## XP_003124603.3 (cytochrome b-c1 complex subunit 2, mitochondrial) in Sus scrofa

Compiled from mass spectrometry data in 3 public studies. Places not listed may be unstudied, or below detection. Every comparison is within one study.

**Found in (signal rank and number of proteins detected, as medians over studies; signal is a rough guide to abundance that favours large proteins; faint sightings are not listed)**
heart  #50 of 1300 (2 studies, 33 to 68)
skeletal muscle (thigh)  #120 of 1700 (1 study)
skeletal muscle (upper arm)  #120 of 1600 (1 study)
skeletal muscle  #150 of 1800 (2 studies, 140 to 160)
biceps femoris muscle  #130 of 910 (1 study)
triceps brachii muscle  #140 of 950 (1 study)
muscle satellite cells  #1100 of 2700 (1 study)

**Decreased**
DMD exon 52 deletion vs wild type, younger than 1 week, in skeletal muscle of domestic pigs: 1.8x (n=4)